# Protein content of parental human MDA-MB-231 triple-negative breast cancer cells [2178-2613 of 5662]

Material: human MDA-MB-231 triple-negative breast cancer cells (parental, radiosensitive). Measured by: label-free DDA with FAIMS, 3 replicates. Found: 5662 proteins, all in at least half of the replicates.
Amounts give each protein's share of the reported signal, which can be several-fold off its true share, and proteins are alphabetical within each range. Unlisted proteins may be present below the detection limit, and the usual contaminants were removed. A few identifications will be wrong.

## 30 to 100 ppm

| Gene | Description |
| --- | --- |
| ABCF3 | ATP-binding cassette sub-family F member 3 |
| ABHD14B | Putative protein-lysine deacylase ABHD14B |
| ACYP1 | Acylphosphatase-1 |
| AJUBA | LIM domain-containing protein ajuba |
| AKAP1 | A-kinase anchor protein 1, mitochondrial |
| ALDH1B1 | Aldehyde dehydrogenase X, mitochondrial |
| AP3M1 | AP-3 complex subunit mu-1 |
| APOO | MICOS complex subunit MIC26 |
| APPL1 | DCC-interacting protein 13-alpha |
| ARHGEF18 | Rho guanine nucleotide exchange factor 18 |
| ARL1 | ADP-ribosylation factor-like protein 1 |
| ASAP1 | Arf-GAP with SH3 domain, ANK repeat and PH domain-containing protein 1 |
| ASCC3 | Activating signal cointegrator 1 complex subunit 3 |
| ATP6V1D | V-type proton ATPase subunit D |
| BAX | Apoptosis regulator BAX |
| BLVRB | Flavin reductase (NADPH) |
| BOLA3 | BolA-like protein 3 |
| BROX | BRO1 domain-containing protein BROX |
| C11orf98 | Uncharacterized protein C11orf98 |
| CAMK2D | Calcium/calmodulin-dependent protein kinase type II subunit delta |
| CARM1 | Histone-arginine methyltransferase CARM1 |
| CC2D1A | Coiled-coil and C2 domain-containing protein 1A |
| CCDC25 | Coiled-coil domain-containing protein 25 |
| CDC123 | Translation initiation factor eIF2 assembly protein |
| CDCA3 | Cell division cycle-associated protein 3 |
| CDK11B | Cyclin-dependent kinase 11B |
| CDK2 | Cyclin-dependent kinase 2 |
| CDK7 | Cyclin-dependent kinase 7 |
| CDKAL1 | Threonylcarbamoyladenosine tRNA methylthiotransferase |
| CHD8 | Chromodomain-helicase-DNA-binding protein 8 |
| CNOT2 | CCR4-NOT transcription complex subunit 2 |
| COA3 | Cytochrome c oxidase assembly factor 3 homolog, mitochondrial |
| CREB1 | Cyclic AMP-responsive element-binding protein 1 |
| CTBP1 | C-terminal-binding protein 1 |
| CTNNB1 | Catenin beta-1 |
| DBR1 | Lariat debranching enzyme |
| DCXR | L-xylulose reductase |
| DNPEP | Aspartyl aminopeptidase |
| DNTTIP2 | Deoxynucleotidyltransferase terminal-interacting protein 2 |
| DUSP12 | Dual specificity protein phosphatase 12 |
| DVL2 | Segment polarity protein dishevelled homolog DVL-2 |
| EIF2D | Eukaryotic translation initiation factor 2D |
| ELMO2 | Engulfment and cell motility protein 2 |
| ELOVL5 | Very long chain fatty acid elongase 5 |
| ELP2 | Elongator complex protein 2 |
| EXOC7 | Exocyst complex component 7 |
| FAM91A1 | Protein FAM91A1 |
| GALNT2 | Polypeptide N-acetylgalactosaminyltransferase 2 |
| GLMN | Glomulin |
| GOLIM4 | Golgi integral membrane protein 4 |
| HELLS | Lymphoid-specific helicase |
| HSPBP1 | Hsp70-binding protein 1 |
| IGBP1 | Immunoglobulin-binding protein 1 |
| ILVBL | 2-hydroxyacyl-CoA lyase 2 |
| IQGAP3 | Ras GTPase-activating-like protein IQGAP3 |
| IVD | Isovaleryl-CoA dehydrogenase, mitochondrial |
| KCTD12 | BTB/POZ domain-containing protein KCTD12 |
| KIF21A | Kinesin-like protein KIF21A |
| LXN | Latexin |
| MAEA | E3 ubiquitin-protein transferase MAEA |
| MAGI1 | Membrane-associated guanylate kinase, WW and PDZ domain-containing protein 1 |
| MAP7D3 | MAP7 domain-containing protein 3 |
| MAPK3 | Mitogen-activated protein kinase 3 |
| MARK2 | Serine/threonine-protein kinase MARK2 |
| MBD3 | Methyl-CpG-binding domain protein 3 |
| MEAK7 | MTOR-associated protein MEAK7 |
| METTL13 | eEF1A lysine and N-terminal methyltransferase |
| MRI1 | Methylthioribose-1-phosphate isomerase |
| MRPL13 | Large ribosomal subunit protein uL13m |
| MRPL2 | Large ribosomal subunit protein uL2m |
| MRPL3 | Large ribosomal subunit protein uL3m |
| MRPL44 | Large ribosomal subunit protein mL44 |
| MRPL9 | Large ribosomal subunit protein bL9m |
| MRPS18A | Large ribosomal subunit protein mL66 |
| MRPS35 | Small ribosomal subunit protein mS35 |
| MTCL1 | Microtubule cross-linking factor 1 |
| MTX1 | Metaxin-1 |
| NAPA | Alpha-soluble NSF attachment protein |
| NCDN | Neurochondrin |
| NDUFA2 | NADH dehydrogenase [ubiquinone] 1 alpha subcomplex subunit 2 |
| NDUFA7 | NADH dehydrogenase [ubiquinone] 1 alpha subcomplex subunit 7 |
| NDUFAF4 | NADH dehydrogenase [ubiquinone] 1 alpha subcomplex assembly factor 4 |
| NDUFB4 | NADH dehydrogenase [ubiquinone] 1 beta subcomplex subunit 4 |
| NECAP2 | Adaptin ear-binding coat-associated protein 2 |
| NEDD4L | E3 ubiquitin-protein ligase NEDD4-like |
| NFIC | Nuclear factor 1 C-type |
| NOPCHAP1 | NOP protein chaperone 1 |
| NQO1 | NAD(P)H dehydrogenase [quinone] 1 |
| NRP1 | Neuropilin-1 |
| NT5C2 | Cytosolic purine 5'-nucleotidase |
| NT5C3A | Cytosolic 5'-nucleotidase 3A |
| NT5DC1 | 5'-nucleotidase domain-containing protein 1 |
| NUP35 | Nucleoporin NUP35 |
| OSBPL10 | Oxysterol-binding protein-related protein 10 |
| OTUB1 | Ubiquitin thioesterase OTUB1 |
| OTUD6B | Deubiquitinase OTUD6B |
| PAK4 | Serine/threonine-protein kinase PAK 4 |
| PARP4 | Protein mono-ADP-ribosyltransferase PARP4 |
| PDPR | Pyruvate dehydrogenase phosphatase regulatory subunit, mitochondrial |
| PDS5B | Sister chromatid cohesion protein PDS5 homolog B |
| PHLDA2 | Pleckstrin homology-like domain family A member 2 |
| PIGT | GPI-anchor transamidase component PIGT |
| PLPBP | Pyridoxal phosphate homeostasis protein |
| PM20D2 | Xaa-Arg dipeptidase |
| POLR2E | DNA-directed RNA polymerases I, II, and III subunit RPABC1 |
| POP1 | Ribonucleases P/MRP protein subunit POP1 |
| PPFIBP1 | Liprin-beta-1 |
| PPP1R2 | Protein phosphatase inhibitor 2 |
| PPP1R9B | Neurabin-2 |
| PRC1 | Protein regulator of cytokinesis 1 |
| PRKACA | cAMP-dependent protein kinase catalytic subunit alpha |
| PRKCD | Protein kinase C delta type |
| PRKRA | Interferon-inducible double-stranded RNA-dependent protein kinase activator A |
| PRNP | Major prion protein |
| PROCR | Endothelial protein C receptor |
| PRRC1 | Protein PRRC1 |
| PSAP | Prosaposin |
| PUS1 | Pseudouridylate synthase 1 homolog |
| PVR | Poliovirus receptor |
| PWP1 | Periodic tryptophan protein 1 homolog |
| PYCR1 | Pyrroline-5-carboxylate reductase 1, mitochondrial |
| PYCR3 | Pyrroline-5-carboxylate reductase 3 |
| RABGAP1 | Rab GTPase-activating protein 1 |
| RAD18 | E3 ubiquitin-protein ligase RAD18 |
| RBBP9 | Serine hydrolase RBBP9 |
| RBM5 | RNA-binding protein 5 |
| RNF126 | E3 ubiquitin-protein ligase RNF126 |
| SAP18 | Histone deacetylase complex subunit SAP18 |
| SLAIN2 | SLAIN motif-containing protein 2 |
| SLC25A10 | Mitochondrial dicarboxylate carrier |
| SLC25A5 | ADP/ATP translocase 2 |
| SLC38A1 | Sodium-coupled neutral amino acid symporter 1 |
| SLC39A14 | Metal cation symporter ZIP14 |
| SMPD4 | Sphingomyelin phosphodiesterase 4 |
| SMYD5 | Protein-lysine N-trimethyltransferase SMYD5 |
| SNTB2 | Beta-2-syntrophin |
| SP1 | Transcription factor Sp1 |
| SPECC1L | Cytospin-A |
| SRSF10 | Serine/arginine-rich splicing factor 10 |
| STAMBP | STAM-binding protein |
| STRN | Striatin |
| STX5 | Syntaxin-5 |
| TAOK3 | Serine/threonine-protein kinase TAO3 |
| TAX1BP3 | Tax1-binding protein 3 |
| TBCC | Tubulin-specific chaperone C |
| TIGAR | Fructose-2,6-bisphosphatase TIGAR |
| TRIO | Triple functional domain protein |
| TRMT2A | tRNA (uracil-5-)-methyltransferase homolog A |
| TRMT61A | tRNA (adenine(58)-N(1))-methyltransferase catalytic subunit TRMT61A |
| TRNT1 | CCA tRNA nucleotidyltransferase 1, mitochondrial |
| TSEN34 | tRNA-splicing endonuclease subunit Sen34 |
| TTI1 | TELO2-interacting protein 1 homolog |
| TUBA8 | Tubulin alpha-8 chain |
| UBA5 | Ubiquitin-like modifier-activating enzyme 5 |
| UBE2V2 | Ubiquitin-conjugating enzyme E2 variant 2 |
| UIMC1 | BRCA1-A complex subunit RAP80 |
| UNG | Uracil-DNA glycosylase |
| UQCR10 | Cytochrome b-c1 complex subunit 9 |
| WDR44 | WD repeat-containing protein 44 |
| YAP1 | Transcriptional coactivator YAP1 |
| ZNF598 | E3 ubiquitin-protein ligase ZNF598 |
| ZNHIT6 | Box C/D snoRNA protein 1 |

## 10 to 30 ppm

| Symbol | Description |
| --- | --- |
| AASS | Alpha-aminoadipic semialdehyde synthase, mitochondrial |
| ABHD11 | sn-1-specific diacylglycerol lipase ABHD11 |
| ABHD12 | Lysophosphatidylserine lipase ABHD12 |
| ABLIM1 | Actin-binding LIM protein 1 |
| ACAD8 | Isobutyryl-CoA dehydrogenase, mitochondrial |
| ACADSB | Short/branched chain specific acyl-CoA dehydrogenase, mitochondrial |
| ADAR | Double-stranded RNA-specific adenosine deaminase |
| ADD1 | Alpha-adducin |
| AGO2 | Protein argonaute-2 |
| ALDH16A1 | Aldehyde dehydrogenase family 16 member A1 |
| ALG5 | Dolichyl-phosphate beta-glucosyltransferase |
| ANAPC1 | Anaphase-promoting complex subunit 1 |
| APP | Amyloid-beta precursor protein |
| ARFIP2 | Arfaptin-2 |
| ARHGEF7 | Rho guanine nucleotide exchange factor 7 |
| ASMTL | Probable bifunctional dTTP/UTP pyrophosphatase/methyltransferase protein |
| ASPSCR1 | Tether containing UBX domain for GLUT4 |
| ATAD2 | ATPase family AAA domain-containing protein 2 |
| ATP6V1H | V-type proton ATPase subunit H |
| AURKA | Aurora kinase A |
| BAG5 | BAG family molecular chaperone regulator 5 |
| BANF1 | Barrier-to-autointegration factor |
| BRIX1 | Ribosome biogenesis protein BRX1 homolog |
| CARHSP1 | Calcium-regulated heat-stable protein 1 |
| CCNA2 | Cyclin-A2 |
| CCNT1 | Cyclin-T1 |
| CD63 | CD63 antigen |
| CDC20 | Cell division cycle protein 20 homolog |
| CDK12 | Cyclin-dependent kinase 12 |
| CDK2AP1 | Cyclin-dependent kinase 2-associated protein 1 |
| CEP97 | Centrosomal protein of 97 kDa |
| CERT1 | Ceramide transfer protein |
| CHD1L | Chromodomain-helicase-DNA-binding protein 1-like |
| CHKA | Choline kinase alpha |
| CHMP2A | Charged multivesicular body protein 2a |
| CHMP6 | Charged multivesicular body protein 6 |
| CKAP2 | Cytoskeleton-associated protein 2 |
| CLPTM1L | Lipid scramblase CLPTM1L |
| CMTR1 | Cap-specific mRNA (nucleoside-2'-O-)-methyltransferase 1 |
| CNOT9 | CCR4-NOT transcription complex subunit 9 |
| COASY | Bifunctional coenzyme A synthase |
| COG4 | Conserved oligomeric Golgi complex subunit 4 |
| COMMD1 | COMM domain-containing protein 1 |
| COPZ1 | Coatomer subunit zeta-1 |
| CTSA | Lysosomal protective protein |
| CTSZ | Cathepsin Z |
| CTU1 | Cytoplasmic tRNA 2-thiolation protein 1 |
| CTU2 | Cytoplasmic tRNA 2-thiolation protein 2 |
| CUSTOS | Protein CUSTOS |
| CWF19L1 | CWF19-like protein 1 |
| DAD1 | Dolichyl-diphosphooligosaccharide--protein glycosyltransferase subunit DAD1 |
| DCP1A | mRNA-decapping enzyme 1A |
| DCTN2 | Dynactin subunit 2 |
| DCTN4 | Dynactin subunit 4 |
| DDA1 | DET1- and DDB1-associated protein 1 |
| DDRGK1 | DDRGK domain-containing protein 1 |
| DDX23 | Probable ATP-dependent RNA helicase DDX23 |
| DDX24 | ATP-dependent RNA helicase DDX24 |
| DDX47 | Probable ATP-dependent RNA helicase DDX47 |
| DERL1 | Derlin-1 |
| DNAJA3 | DnaJ homolog subfamily A member 3, mitochondrial |
| DNAJC3 | DnaJ homolog subfamily C member 3 |
| DSP | Desmoplakin |
| DUS2 | tRNA-dihydrouridine(20) synthase [NAD(P)+]-like |
| DYNLL1 | Dynein light chain 1, cytoplasmic |
| EBNA1BP2 | Probable rRNA-processing protein EBP2 |
| ECD | Protein ecdysoneless homolog |
| ECI1 | Enoyl-CoA delta isomerase 1, mitochondrial |
| EFL1 | Elongation factor-like GTPase 1 |
| EHBP1 | EH domain-binding protein 1 |
| EIF1AD | Probable RNA-binding protein EIF1AD |
| ELP3 | Elongator complex protein 3 |
| ERAL1 | GTPase Era, mitochondrial |
| ERCC2 | General transcription and DNA repair factor IIH helicase subunit XPD |
| ESAM | Endothelial cell-selective adhesion molecule |
| EXOSC3 | Exosome complex component RRP40 |
| FAHD1 | Oxaloacetate tautomerase FAHD1, mitochondrial |
| FBXO21 | F-box only protein 21 |
| FHIP2A | FHF complex subunit HOOK interacting protein 2A |
| FHL1 | Four and a half LIM domains protein 1 |
| FHL3 | Four and a half LIM domains protein 3 |
| FTSJ3 | pre-rRNA 2'-O-ribose RNA methyltransferase FTSJ3 |
| GCDH | Glutaryl-CoA dehydrogenase, mitochondrial |
| GCLC | Glutamate--cysteine ligase catalytic subunit |
| GIT1 | ARF GTPase-activating protein GIT1 |
| GIT2 | ARF GTPase-activating protein GIT2 |
| GMNN | Geminin |
| GMPPA | Mannose-1-phosphate guanylyltransferase regulatory subunit alpha |
| GNG5 | Guanine nucleotide-binding protein G(I)/G(S)/G(O) subunit gamma-5 |
| GNL1 | Guanine nucleotide-binding protein-like 1 |
| GNPDA1 | Glucosamine-6-phosphate deaminase 1 |
| GNS | N-acetylglucosamine-6-sulfatase |
| GPATCH11 | G patch domain-containing protein 11 |
| GPATCH8 | G patch domain-containing protein 8 |
| GTF2E1 | General transcription factor IIE subunit 1 |
| GYG1 | Glycogenin-1 |
| H2AZ1 | Histone H2A.Z |
| HERC2 | E3 ubiquitin-protein ligase HERC2 |
| HINT1 | Adenosine 5'-monophosphoramidase HINT1 |
| HIRIP3 | HIRA-interacting protein 3 |
| HNRNPLL | Heterogeneous nuclear ribonucleoprotein L-like |
| HOOK3 | Protein Hook homolog 3 |
| HTATIP2 | Protein HTATIP2 |
| HTRA2 | Serine protease HTRA2, mitochondrial |
| IRF2BP2 | Interferon regulatory factor 2-binding protein 2 |
| ITGAV | Integrin alpha-V |
| KGD4 | Alpha-ketoglutarate dehydrogenase component 4 |
| KIF20A | Kinesin-like protein KIF20A |
| KNSTRN | Small kinetochore-associated protein |
| KRR1 | KRR1 small subunit processome component homolog |
| KTI12 | Protein KTI12 homolog |
| KYNU | Kynureninase |
| LAMC1 | Laminin subunit gamma-1 |
| LANCL1 | Glutathione S-transferase LANCL1 |
| LEMD3 | Inner nuclear membrane protein Man1 |
| LIG3 | DNA ligase 3 |
| LRRC42 | Leucine-rich repeat-containing protein 42 |
| LSM2 | U6 snRNA-associated Sm-like protein LSm2 |
| LSM7 | U6 snRNA-associated Sm-like protein LSm7 |
| MACROD1 | ADP-ribose glycohydrolase MACROD1 |
| MAGEB2 | Melanoma-associated antigen B2 |
| MAGT1 | Dolichyl-diphosphooligosaccharide--protein glycosyltransferase subunit MAGT1 |
| MAOA | Amine oxidase [flavin-containing] A |
| MAP2K4 | Dual specificity mitogen-activated protein kinase kinase 4 |
| MAP4K5 | Mitogen-activated protein kinase kinase kinase kinase 5 |
| MDC1 | Mediator of DNA damage checkpoint protein 1 |
| MDN1 | Midasin |
| MED17 | Mediator of RNA polymerase II transcription subunit 17 |
| MED20 | Mediator of RNA polymerase II transcription subunit 20 |
| MEPCE | 7SK snRNA methylphosphate capping enzyme |
| MGME1 | Mitochondrial genome maintenance exonuclease 1 |
| MIA2 | Melanoma inhibitory activity protein 2 |
| MNAT1 | CDK-activating kinase assembly factor MAT1 |
| MOB4 | MOB-like protein phocein |
| MPZL1 | Myelin protein zero-like protein 1 |
| MRGBP | MRG/MORF4L-binding protein |
| MRM3 | rRNA methyltransferase 3, mitochondrial |
| MRPL12 | Large ribosomal subunit protein bL12m |
| MRPL14 | Large ribosomal subunit protein uL14m |
| MRPL15 | Large ribosomal subunit protein uL15m |
| MRPL18 | Large ribosomal subunit protein uL18m |
| MRPL23 | Large ribosomal subunit protein uL23m |
| MRPL46 | Large ribosomal subunit protein mL46 |
| MRPL49 | Large ribosomal subunit protein mL49 |
| MRPS31 | Small ribosomal subunit protein mS31 |
| MSRA | Mitochondrial peptide methionine sulfoxide reductase |
| MYL6B | Myosin light chain 6B |
| NAA35 | N-alpha-acetyltransferase 35, NatC auxiliary subunit |
| NACC1 | Nucleus accumbens-associated protein 1 |
| NAPG | Gamma-soluble NSF attachment protein |
| NCAPG2 | Condensin-2 complex subunit G2 |
| NCBP2 | Nuclear cap-binding protein subunit 2 |
| NDRG1 | Protein NDRG1 |
| NDUFA13 | NADH dehydrogenase [ubiquinone] 1 alpha subcomplex subunit 13 |
| NDUFS3 | NADH dehydrogenase [ubiquinone] iron-sulfur protein 3, mitochondrial |
| NELFCD | Negative elongation factor C/D |
| NPC1 | NPC intracellular cholesterol transporter 1 |
| NRBP1 | Nuclear receptor-binding protein |
| NRGN | Neurogranin |
| NSUN5 | 28S rRNA (cytosine-C(5))-methyltransferase |
| NTMT1 | N-terminal Xaa-Pro-Lys N-methyltransferase 1 |
| NTPCR | Cancer-related nucleoside-triphosphatase |
| NUB1 | NEDD8 ultimate buster 1 |
| NUMB | Protein numb homolog |
| NUSAP1 | Nucleolar and spindle-associated protein 1 |
| OBI1 | ORC ubiquitin ligase 1 |
| OSBPL3 | Oxysterol-binding protein-related protein 3 |
| OSBPL9 | Oxysterol-binding protein-related protein 9 |
| PARG | Poly(ADP-ribose) glycohydrolase |
| PCID2 | PCI domain-containing protein 2 |
| PCYT2 | Ethanolamine-phosphate cytidylyltransferase |
| PDCD4 | Programmed cell death protein 4 |
| PDLIM4 | PDZ and LIM domain protein 4 |
| PDXDC1 | Pyridoxal-dependent decarboxylase domain-containing protein 1 |
| PDXK | Pyridoxal kinase |
| PGP | Glycerol-3-phosphate phosphatase |
| PHC2 | Polyhomeotic-like protein 2 |
| PHF3 | PHD finger protein 3 |
| PHLDA1 | Pleckstrin homology-like domain family A member 1 |
| PI4K2A | Phosphatidylinositol 4-kinase type 2-alpha |
| PIGS | GPI-anchor transamidase component PIGS |
| PIP4K2A | Phosphatidylinositol 5-phosphate 4-kinase type-2 alpha |
| PIR | Pirin |
| PLOD1 | Procollagen-lysine,2-oxoglutarate 5-dioxygenase 1 |
| POLA2 | DNA polymerase alpha subunit B |
| POLE3 | DNA polymerase epsilon subunit 3 |
| PPCS | Phosphopantothenate--cysteine ligase |
| PPP2R1B | Serine/threonine-protein phosphatase 2A 65 kDa regulatory subunit A beta isoform |
| PPP2R5E | Serine/threonine-protein phosphatase 2A 56 kDa regulatory subunit epsilon isoform |
| PRKAG1 | 5'-AMP-activated protein kinase subunit gamma-1 |
| PRPF38B | Pre-mRNA-splicing factor 38B |
| PTK2B | Protein-tyrosine kinase 2-beta |
| PTPN2 | Tyrosine-protein phosphatase non-receptor type 2 |
| PTTG1IP | Pituitary tumor-transforming gene 1 protein-interacting protein |
| RAB32 | Ras-related protein Rab-32 |
| RAD51AP1 | RAD51-associated protein 1 |
| RBM38 | RNA-binding protein 38 |
| RBM42 | RNA-binding protein 42 |
| RBM6 | RNA-binding protein 6 |
| RING1 | E3 ubiquitin-protein ligase RING1 |
| RMDN1 | Regulator of microtubule dynamics protein 1 |
| RPP40 | Ribonuclease P protein subunit p40 |
| RPS6KA4 | Ribosomal protein S6 kinase alpha-4 |
| RSRC2 | Arginine/serine-rich coiled-coil protein 2 |
| SAMD9 | Sterile alpha motif domain-containing protein 9 |
| SARS2 | Serine--tRNA ligase, mitochondrial |
| SCAF8 | SR-related and CTD-associated factor 8 |
| SCAMP1 | Secretory carrier-associated membrane protein 1 |
| SCARB1 | Scavenger receptor class B member 1 |
| SCD | Stearoyl-CoA desaturase |
| SCLY | Selenocysteine lyase |
| SDF2 | Stromal cell-derived factor 2 |
| SEC24B | Protein transport protein Sec24B |
| SKA3 | Spindle and kinetochore-associated protein 3 |
| SLC25A1 | Tricarboxylate transport protein, mitochondrial |
| SLC35B2 | Adenosine 3'-phospho 5'-phosphosulfate transporter 1 |
| SMAD4 | Mothers against decapentaplegic homolog 4 |
| SMN1 | Survival motor neuron protein |
| SMU1 | WD40 repeat-containing protein SMU1 |
| SNX17 | Sorting nexin-17 |
| SP3 | Transcription factor Sp3 |
| SPINT2 | Kunitz-type protease inhibitor 2 |
| SPTLC2 | Serine palmitoyltransferase 2 |
| STAG2 | Cohesin subunit SA-2 |
| STX18 | Syntaxin-18 |
| STX4 | Syntaxin-4 |
| SUMO1 | Small ubiquitin-related modifier 1 |
| SYNGR2 | Synaptogyrin-2 |
| TATDN1 | Deoxyribonuclease TATDN1 |
| TBC1D15 | TBC1 domain family member 15 |
| TBL3 | Transducin beta-like protein 3 |
| TCAF1 | TRPM8 channel-associated factor 1 |
| TDP1 | Tyrosyl-DNA phosphodiesterase 1 |
| TGFB1I1 | Transforming growth factor beta-1-induced transcript 1 protein |
| THEM6 | Protein THEM6 |
| TIMM23 | Mitochondrial import inner membrane translocase subunit Tim23 |
| TK1 | Thymidine kinase, cytosolic |
| TLE1 | Transducin-like enhancer protein 1 |
| TM9SF4 | Transmembrane 9 superfamily member 4 |
| TMED8 | Protein TMED8 |
| TMEM30A | Cell cycle control protein 50A |
| TNS3 | Tensin-3 |
| TOE1 | Target of EGR1 protein 1 |
| TOMM7 | Mitochondrial import receptor subunit TOM7 homolog |
| TOX4 | TOX high mobility group box family member 4 |
| TP53RK | EKC/KEOPS complex subunit TP53RK |
| TRAPPC4 | Trafficking protein particle complex subunit 4 |
| TRAPPC6B | Trafficking protein particle complex subunit 6B |
| TSSC4 | U5 small nuclear ribonucleoprotein TSSC4 |
| TTC1 | Tetratricopeptide repeat protein 1 |
| TUBGCP3 | Gamma-tubulin complex component 3 |
| TUT1 | Speckle targeted PIP5K1A-regulated poly(A) polymerase |
| UACA | Uveal autoantigen with coiled-coil domains and ankyrin repeats |
| UBE4B | Ubiquitin conjugation factor E4 B |
| UBXN4 | UBX domain-containing protein 4 |
| URI1 | Unconventional prefoldin RPB5 interactor 1 |
| USP13 | Ubiquitin carboxyl-terminal hydrolase 13 |
| USP24 | Ubiquitin carboxyl-terminal hydrolase 24 |
| VMA21 | Vacuolar ATPase assembly integral membrane protein VMA21 |
| VMP1 | Vacuole membrane protein 1 |
| VPS37B | Vacuolar protein sorting-associated protein 37B |
| VPS45 | Vacuolar protein sorting-associated protein 45 |
| WAC | WW domain-containing adapter protein with coiled-coil |
| WASHC2C | WASH complex subunit 2C |
| WDR36 | WD repeat-containing protein 36 |
| WDR70 | WD repeat-containing protein 70 |
| WIZ | Protein Wiz |
| YARS2 | Tyrosine--tRNA ligase, mitochondrial |
| YIPF3 | Protein YIPF3 |
| YRDC | Threonylcarbamoyl-AMP synthase |
| ZC3H14 | Zinc finger CCCH domain-containing protein 14 |
| ZNF330 | Zinc finger protein 330 |
| ZNF706 | Zinc finger protein 706 |
| ZNHIT2 | Zinc finger HIT domain-containing protein 2 |